## Chlorocebus sabaeus Translin associated factor X (TSNAX) [A0A0D9RD23]

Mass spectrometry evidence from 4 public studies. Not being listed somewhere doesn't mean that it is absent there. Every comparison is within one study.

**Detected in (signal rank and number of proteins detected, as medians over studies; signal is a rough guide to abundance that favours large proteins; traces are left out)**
  Vero E6 cells (Chlorocebus sabaeus with Severe acute respiratory syndrome coronavirus 2) | no. 1300 of 4400 (3 studies, 880 to 3000)
  Vero E6 cells | no. 1900 of 5100 (2 studies, 380 to 3300)
  COS-7 cells | no. 3000 of 7900 (1 study)